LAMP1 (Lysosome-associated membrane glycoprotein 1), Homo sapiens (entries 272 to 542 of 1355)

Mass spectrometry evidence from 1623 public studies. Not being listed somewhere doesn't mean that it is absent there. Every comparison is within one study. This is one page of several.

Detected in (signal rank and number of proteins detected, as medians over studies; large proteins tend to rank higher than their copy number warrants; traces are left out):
• organotypic epidermis  no. 770 of 6700 (1 study)
• Flp-In 293 cells  no. 830 of 7700 (1 study)
• low-grade serous ovarian carcinoma cell lines  no. 700 of 5500 (1 study)
• T47D cells  no. 580 of 3800 (7 studies, 230 to 2900)
• RPE1 cells  no. 640 of 4600 (3 studies, 600 to 1600)
• fibroblastic foci  no. 430 of 2000 (2 studies, 310 to 540)
• adrenal gland  no. 760 of 6300 (3 studies, 350 to 1300)
• differentiated neural progenitor cells  no. 740 of 5900 (1 study)
• pancreatic stroma  no. 430 of 2000 (1 study)
• PC-3 cells  no. 760 of 6400 (9 studies, middle half 620 to 880)
• AML cells  no. 730 of 5800 (4 studies, 200 to 3700)
• NIH:OVCAR-3 cells  no. 670 of 4900 (1 study)
• low-density neutrophils  no. 550 of 3200 (1 study)
• lentoid bodies  no. 910 of 8700 (1 study)
• iPSC-derived midbrain dopaminergic neurons  no. 800 of 6800 (2 studies, 87 to 1500)
• brainstem  no. 620 of 4000 (1 study)
• primary hepatocytes  no. 690 of 4900 (3 studies, 420 to 700)
• HSC-6 cells  no. 560 of 3200 (1 study)
• granulosa cells  no. 620 of 4000 (4 studies, 400 to 1600)
• mitral valve  no. 540 of 3000 (1 study)
• HSMM-C3 cells  no. 640 of 4100 (1 study)
• RD cells  no. 880 of 7700 (2 studies, 850 to 900)
• BxPC-3 cells  no. 490 of 2400 (1 study)
• ME-1 cells  no. 770 of 5800 (1 study)
• intracranial artery  no. 210 of 420 (1 study)
• choroid plexus organoids  no. 800 of 6300 (1 study)
• brain organoids (Homo sapiens with Oropouche virus)  no. 730 of 5200 (1 study)
• BT12 cells  no. 500 of 2400 (1 study)
• EGI-1 cells  no. 780 of 5800 (1 study)
• Ewing sarcoma cells  no. 880 of 7300 (1 study)
• ERα-CALUX cells  no. 700 of 4700 (1 study)
• SET-2 cells  no. 800 of 5900 (1 study)
• WI-38 cells  no. 520 of 2500 (1 study)
• RMG-1 cells  no. 520 of 2500 (1 study)
• MCF10A cells  no. 780 of 5600 (9 studies, middle half 530 to 1100)
• iPSC-derived myoblasts  no. 790 of 5700 (1 study)
• pancreatic tumor  no. 750 of 5100 (4 studies, 490 to 2100)
• brainstem organoids  no. 580 of 3000 (1 study)
• BJ fibroblasts  no. 530 of 2500 (1 study)
• lymphoma cell lines  no. 1000 of 9100 (1 study)
• HepG2 cells  no. 820 of 6000 (20 studies, middle half 450 to 1500)
• ACHN cells  no. 620 of 3400 (1 study)
• cortical neurons  no. 490 of 2200 (1 study)
• muscle-tendon tissue  no. 580 of 3000 (1 study)
• gastric tumor stroma  no. 420 of 1500 (1 study)
• MelJuSo cells  no. 760 of 5000 (2 studies, 470 to 1000)
• trophoblast stem cells  no. 780 of 5200 (2 studies, 210 to 1300)
• prostate cancer cells  no. 720 of 4500 (4 studies, 390 to 1000)
• HT-29 cells  no. 910 of 7100 (6 studies, 320 to 2900)
• induced pluripotent stem cells  no. 900 of 7000 (20 studies, middle half 680 to 1300)
• BJ-5ta cells  no. 870 of 6400 (1 study)
• iPSC-derived neurons  no. 890 of 6800 (6 studies, 390 to 1200)
• glomerulus  no. 440 of 1600 (6 studies, 91 to 800)
• naive B cells  no. 620 of 3300 (2 studies, 160 to 1100)
• bronchoalveolar lavage fluid  no. 480 of 1900 (4 studies, 360 to 760)
• NB1 cells  no. 1000 of 8300 (2 studies, 490 to 1500)
• kidney tubular epithelial cells  no. 1100 of 9200 (1 study)
• kidney  no. 610 of 3100 (8 studies, middle half 470 to 840)
• neural progenitor cells  no. 900 of 6500 (4 studies, 680 to 1800)
• inner limiting membrane  no. 290 of 670 (1 study)
• high-grade glioma  no. 660 of 3500 (2 studies, 620 to 700)
• hepatocyte spheroids  no. 630 of 3200 (3 studies, 520 to 680)
• SKM-1 cells  no. 870 of 6000 (1 study)
• OCI-AML5 cells  no. 860 of 5900 (1 study)
• SW480 cells  no. 930 of 6700 (8 studies, middle half 590 to 1500)
• chorionic villi  no. 380 of 1100 (2 studies, 330 to 440)
• NT2-D1 cells  no. 790 of 4800 (1 study)
• pancreatic neuroendocrine neoplasm  no. 950 of 7000 (1 study)
• HL-60 cells  no. 850 of 5500 (4 studies, 820 to 2900)
• liver  no. 790 of 4700 (19 studies, middle half 700 to 1200)
• UMRC-2 cells  no. 560 of 2400 (1 study)
• dermal interstitial fluid  no. 410 of 1300 (1 study)
• PNT1A cells  no. 840 of 5300 (1 study)
• NB4 cells  no. 800 of 4900 (2 studies, 760 to 850)
• craniopharyngioma  no. 690 of 3600 (1 study)
• CD34+ bone marrow cells  no. 740 of 4100 (1 study)
• H4 neuroglioma cells  no. 680 of 3500 (1 study)
• ocular surface  no. 460 of 1600 (1 study)
• subcutaneous adipose tissue  no. 650 of 3100 (4 studies, 450 to 800)
• T cells  no. 710 of 3700 (7 studies, 350 to 1100)
• Tig120 fibroblasts  no. 690 of 3500 (1 study)
• epiretinal membrane  no. 400 of 1200 (1 study)
• interventricular septum  no. 860 of 5400 (1 study)
• OCI-AML2 cells  no. 850 of 5200 (2 studies, 620 to 1100)
• NCI-H1975 cells  no. 870 of 5500 (2 studies, 700 to 1000)
• skin organoid epidermis  no. 990 of 7100 (1 study)
• U1 cells (Homo sapiens with Human immunodeficiency virus 1)  no. 950 of 6400 (1 study)
• tubulointerstitium  no. 420 of 1300 (1 study)
• monocytes (Homo sapiens with Zika virus)  no. 630 of 2800 (1 study)
• monocytes  no. 640 of 2900 (4 studies, 180 to 1900)
• ovary  no. 710 of 3600 (2 studies, 590 to 840)
• dermal lymphatic endothelial cells  no. 810 of 4600 (1 study)
• synovial membrane  no. 1000 of 7000 (1 study)
• GAMG cells  no. 1000 of 7000 (2 studies, 950 to 1000)
• HPDE cells  no. 600 of 2500 (1 study)
• OE19 cells  no. 690 of 3200 (1 study)
• HEK293A cells  no. 800 of 4400 (1 study)
• feces  no. 300 of 610 (1 study)
• hTERT RPE-1 cells  no. 1000 of 7100 (3 studies, 1000 to 3200)
• mesangial cells  no. 1000 of 6800 (1 study)
• LP-1 cells  no. 1100 of 8100 (1 study)
• thrombus  no. 510 of 1800 (2 studies, 410 to 610)
• kidney stone  no. 240 of 400 (1 study)
• myoblasts  no. 630 of 2700 (2 studies, 470 to 800)
• fibroblasts (Homo sapiens with Human betaherpesvirus 5)  no. 1000 of 6900 (1 study)
• SK-OV-3 cells  no. 770 of 3900 (4 studies, 430 to 1000)
• A549 cells (Homo sapiens with Influenza A virus)  no. 1100 of 8600 (3 studies, 680 to 1500)
• U251 cells  no. 910 of 5400 (3 studies, 560 to 960)
• cerebral thrombus  no. 280 of 530 (1 study)
• MKN45 cells  no. 610 of 2400 (1 study)
• Huh7 cells  no. 1000 of 6900 (13 studies, middle half 650 to 1100)
• meningioma  no. 450 of 1300 (2 studies, 300 to 590)
• KG-1 cells  no. 960 of 6000 (1 study)
• exocrine pancreas parenchyma  no. 620 of 2500 (1 study)
• LS1034 cells  no. 1100 of 7900 (1 study)
• EOL-1 cells  no. 950 of 5900 (1 study)
• alveoli  no. 470 of 1400 (1 study)
• induced regulatory T cells  no. 740 of 3500 (1 study)
• OPM-2 cells  no. 1100 of 8100 (1 study)
• SK-N-SH cells  no. 720 of 3300 (1 study)
• SD-1 cells  no. 950 of 5700 (1 study)
• HAP1 cells  no. 1100 of 7000 (12 studies, middle half 920 to 2200)
• MRC-5 cells  no. 750 of 3500 (3 studies, 180 to 2400)
• UPMM2 cells  no. 690 of 3000 (1 study)
• intestine  no. 590 of 2200 (1 study)
• KG-1a cells  no. 980 of 6000 (1 study)
• HEK293 Flp-In cells  no. 1200 of 8400 (1 study)
• ABC-1 cells  no. 730 of 3300 (1 study)
• medulloblastoma tumor  no. 1200 of 8300 (1 study)
• CHLA-266 cells  no. 670 of 2700 (1 study)
• U-87 MG cells  no. 920 of 5200 (4 studies, 200 to 1300)
• ascending colon  no. 610 of 2300 (1 study)
• A375 cells  no. 1000 of 6000 (13 studies, middle half 590 to 1400)
• mesenchymal stem cells  no. 890 of 4800 (4 studies, 240 to 1500)
• spleen  no. 730 of 3200 (1 study)
• skin  no. 580 of 2000 (13 studies, middle half 250 to 790)
• HEK293 cells  no. 1000 of 5900 (48 studies, middle half 670 to 1500)
• ECRF24 cells  no. 750 of 3300 (1 study)
• enteroids  no. 1000 of 6300 (1 study)
• brain  no. 880 of 4500 (4 studies, 360 to 2000)
• Hep3B2.1-7 cells  no. 1100 of 6600 (1 study)
• intestinal epithelial cell monolayers  no. 970 of 5500 (1 study)
• N/TERT keratinocytes  no. 900 of 4700 (1 study)
• HT-1080 cells  no. 940 of 5000 (5 studies, 480 to 1100)
• colon cancer cells  no. 1000 of 6100 (1 study)
• HFE145 cells  no. 650 of 2400 (1 study)
• 1321N1 cells  no. 1400 of 11000 (1 study)
• UPMD2 cells  no. 750 of 3200 (1 study)
• breast tumor  no. 760 of 3200 (9 studies, middle half 480 to 1100)
• aqueous humor  no. 380 of 780 (5 studies, 290 to 480)
• breast  no. 840 of 3900 (4 studies, 200 to 1900)
• DU145 cells  no. 1100 of 6200 (2 studies, 760 to 1400)
• SK-MEL-28 cells  no. 1100 of 7000 (2 studies, 760 to 1500)
• lung tumor  no. 920 of 4700 (5 studies, 380 to 1900)
• iPSC-derived podocytes  no. 780 of 3400 (1 study)
• colorectal tumor  no. 860 of 4000 (5 studies, 630 to 980)
• 2102Ep cells  no. 760 of 3200 (1 study)
• THP-1 macrophages (Homo sapiens with Vaccinia virus)  no. 1100 of 7200 (1 study)
• MCF7-TR cells  no. 480 of 1300 (1 study)
• cerebral organoids  no. 990 of 5400 (9 studies, middle half 740 to 1100)
• 786-O cells  no. 590 of 1900 (2 studies, 410 to 770)
• chronic lymphocytic leukemia cells  no. 840 of 3800 (3 studies, 600 to 920)
• sonicate fluid  no. 580 of 1900 (2 studies, 550 to 620)
• PSN1 cells  no. 1300 of 8900 (1 study)
• cerebrospinal fluid  no. 440 of 1000 (15 studies, middle half 390 to 570)
• CD34+ hematopoietic stem/progenitor cells  no. 1100 of 7000 (1 study)
• pancreatic tumor epithelium  no. 770 of 3200 (1 study)
• bone marrow leukemic blasts  no. 640 of 2200 (1 study)
• THP-1 macrophages  no. 860 of 4000 (10 studies, middle half 310 to 1100)
• anus  no. 690 of 2600 (1 study)
• QBI-293 cells  no. 1100 of 7000 (1 study)
• DAOY cells  no. 1100 of 5900 (2 studies, 370 to 1700)
• KM12L4a cells  no. 1000 of 5600 (1 study)
• THP-1 cells (Homo sapiens with Semliki Forest virus)  no. 960 of 4900 (1 study)
• NUGC-4 cells  no. 660 of 2300 (1 study)
• semen  no. 490 of 1300 (2 studies, 230 to 740)
• UPMM3 cells  no. 780 of 3200 (1 study)
• LS174T cells  no. 950 of 4700 (2 studies, 570 to 1300)
• platelets  no. 790 of 3300 (6 studies, 530 to 2200)
• bronchoalveolar lavage fluid (Homo sapiens with Severe acute respiratory syndrome coronavirus 2)  no. 370 of 720 (1 study)
• BE(2)-C cells  no. 1000 of 5400 (2 studies, 340 to 1700)
• Huh7 cells (Homo sapiens with MERS coronavirus)  no. 1200 of 6900 (1 study)
• HPAC cells  no. 680 of 2400 (3 studies, 480 to 1500)
• gingival crevicular fluid (Homo sapiens with microbial community)  no. 690 of 2500 (1 study)
• seminal vesicle  no. 600 of 1800 (1 study)
• esophageal epithelium  no. 700 of 2500 (1 study)
• HLE-B3 cells  no. 950 of 4600 (1 study)
• temporal cortex  no. 970 of 4800 (2 studies, 910 to 1000)
• bladder cancer cell lines  no. 980 of 4900 (1 study)
• honeycomb cyst airway  no. 830 of 3500 (1 study)
• left ventricle myocardium  no. 730 of 2700 (2 studies, 530 to 940)
• intestinal organoid monolayers (Homo sapiens with microbial community)  no. 1100 of 6300 (1 study)
• iPSC-derived cardioids  no. 950 of 4600 (1 study)
• ARPE-19 cells  no. 1100 of 6600 (2 studies, 190 to 2100)
• cardiac organoids  no. 1000 of 5200 (2 studies, 660 to 1400)
• T-REx-293 cells  no. 1200 of 7100 (2 studies, 760 to 1600)
• Panc-1 cells  no. 1100 of 5900 (6 studies, 690 to 1600)
• cancer-associated fibroblasts  no. 1200 of 6700 (2 studies, 340 to 2000)
• PeTa cells  no. 860 of 3700 (1 study)
• tumor pericytes  no. 1100 of 5600 (1 study)
• monocyte-derived dendritic cells  no. 660 of 2100 (1 study)
• dermis  no. 720 of 2500 (2 studies, 68 to 1400)
• OECM-1 cells  no. 1200 of 6700 (1 study)
• Calu-3 cells  no. 1200 of 7400 (2 studies, 1100 to 1400)
• lymph node  no. 640 of 2000 (1 study)
• HEL92.1.7 cells  no. 1100 of 5800 (1 study)
• RPMI-8226 cells  no. 1000 of 4900 (3 studies, 960 to 3000)
• LOUCY cells  no. 880 of 3600 (1 study)
• embryonic stem cells  no. 1200 of 7100 (6 studies, 600 to 4000)
• HPAF-II cells  no. 910 of 3800 (2 studies, 880 to 940)
• blood plasma  no. 400 of 750 (6 studies, 350 to 600)
• mobilized peripheral blood CD34+ cells  no. 1300 of 8300 (1 study)
• RPTEC/TERT1 cells  no. 850 of 3300 (2 studies, 700 to 1000)
• H292 cells  no. 600 of 1700 (1 study)
• HaCaT cells (Homo sapiens with Human alphaherpesvirus 1)  no. 1100 of 5800 (1 study)
• exocrine pancreas  no. 1100 of 5800 (2 studies, 490 to 1800)
• bone marrow mesenchymal stem cells  no. 940 of 4000 (3 studies, 620 to 2800)
• MIA PaCa-2 cells  no. 1100 of 5100 (13 studies, middle half 790 to 1400)
• SH-SY5Y cells  no. 1300 of 7300 (14 studies, middle half 820 to 1700)
• epithelium overlying fibroblastic foci  no. 750 of 2500 (1 study)
• MKN cells  no. 700 of 2200 (1 study)
• HaCaT cells  no. 700 of 2200 (10 studies, middle half 590 to 940)
• distal colon  no. 600 of 1600 (1 study)
• thyroid  no. 660 of 1900 (3 studies, 600 to 690)
• MEG-01 cells  no. 1300 of 7300 (2 studies, 820 to 1800)
• bile duct  no. 1000 of 4600 (1 study)
• NT2 cells  no. 1200 of 6100 (2 studies, 880 to 1500)
• amniotic fluid cells  no. 640 of 1800 (3 studies, 370 to 1200)
• H226 cells  no. 850 of 3100 (1 study)
• U2OS cells  no. 1100 of 5000 (19 studies, middle half 430 to 1600)
• JeKo-1 cells  no. 1100 of 5500 (1 study)
• SK-BR-3 cells  no. 1100 of 5600 (3 studies, 380 to 1700)
• SW1990 cells  no. 1300 of 7000 (1 study)
• activated CD4+ T cells  no. 900 of 3400 (1 study)
• SW48 cells  no. 890 of 3400 (1 study)
• RH36 cells  no. 1000 of 4300 (1 study)
• glioma stem cells  no. 1300 of 7000 (3 studies, 800 to 1400)
• gingiva  no. 580 of 1400 (1 study)
• dentate gyrus  no. 1100 of 4900 (1 study)
• colon  no. 910 of 3500 (10 studies, middle half 720 to 1000)
• blood  no. 900 of 3400 (1 study)
• SCaBER cells  no. 1100 of 5400 (1 study)
• iris  no. 810 of 2800 (1 study)
• meninges  no. 810 of 2800 (2 studies, 440 to 1200)
• MDA-MB-231 cells  no. 1000 of 4100 (38 studies, middle half 620 to 1300)
• KYSE-270 cells  no. 1400 of 8300 (1 study)
• dental pulp stem cells  no. 1000 of 4400 (1 study)
• A549 cells  no. 1200 of 6200 (29 studies, middle half 680 to 1700)
• LNCaP cells  no. 1100 of 5000 (8 studies, middle half 870 to 1400)
• UT-7 cells  no. 1200 of 5900 (1 study)
• hepatocytes  no. 930 of 3500 (7 studies, 730 to 1400)
• visceral adipose tissue  no. 740 of 2300 (3 studies, 590 to 920)
• decidua  no. 680 of 1900 (1 study)
• proximal colon  no. 620 of 1600 (1 study)
• adrenal medulla  no. 780 of 2400 (1 study)
• mammary gland  no. 490 of 950 (1 study)
• HepaRG cells  no. 750 of 2200 (3 studies, 650 to 940)
• uterine fluid  no. 780 of 2400 (1 study)
• 22Rv1 cells  no. 1100 of 5100 (8 studies, middle half 630 to 1900)
• pancreatic cancer cells  no. 1300 of 6300 (3 studies, 630 to 2600)
• liver spheroids  no. 970 of 3700 (2 studies, 850 to 1100)
• urinary bladder  no. 890 of 3100 (2 studies, 740 to 1000)
• HFFF-TERT fibroblasts  no. 1300 of 6900 (2 studies, 680 to 2000)
• kidney cortex  no. 1100 of 4600 (2 studies, 1000 to 1200)
• endometrium  no. 1000 of 4000 (1 study)
• placental villi (Homo sapiens with Zika virus)  no. 920 of 3200 (1 study)
• HCT116 cells  no. 1200 of 5300 (33 studies, middle half 790 to 1700)
• midbrain organoids  no. 1100 of 4400 (2 studies, 650 to 1500)
• Caki-1 cells  no. 760 of 2200 (3 studies, 480 to 880)
• SUIT-2 cells  no. 780 of 2300 (2 studies, 690 to 860)
• blood platelets  no. 920 of 3200 (3 studies, 880 to 1400)